## ARPC5L Actin-related protein 2/3 complex subunit 5-like protein in Bos taurus

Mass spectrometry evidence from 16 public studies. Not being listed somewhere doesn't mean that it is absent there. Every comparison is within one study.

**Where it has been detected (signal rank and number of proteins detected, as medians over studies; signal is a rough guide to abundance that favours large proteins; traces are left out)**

  MDBK cells (Bos taurus with Caprine alphaherpesvirus 1)	#580 of 3100 (1 study)
  MDBK cells	#650 of 3100 (1 study)
  soft palate epithelial cells (Bos taurus with Foot-and-mouth disease virus)	#690 of 2400 (1 study)
  endometrial epithelial cells	#850 of 1700 (1 study)
  testis	#1400 of 4400 (1 study)
  8-12 cell embryo	#860 of 1600 (1 study)
  blastocyst	#1100 of 2200 (2 studies, 970 to 1100)
  submandibular gland	#1300 of 3100 (1 study)
  rumen epithelium	#1400 of 3000 (1 study)
  embryo	#1000 of 1700 (1 study)
  granulosa cells	#1700 of 4100 (1 study)
  anterior pituitary	#1700 of 3800 (1 study)
  cumulus cells	#1500 of 2100 (1 study)
  arcuate nucleus	#2100 of 4300 (1 study)
  kidney	#2500 of 5200 (1 study)
  myoblasts	#3200 of 4800 (1 study)

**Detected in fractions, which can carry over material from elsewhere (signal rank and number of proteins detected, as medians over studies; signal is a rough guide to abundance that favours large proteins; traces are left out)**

  ovarian medulla, decellularized extracellular matrix	#450 of 2200 (1 study)
  endometrium, decellularized extracellular matrix	#480 of 1900 (1 study)
  oviduct, decellularized extracellular matrix	#550 of 2500 (1 study)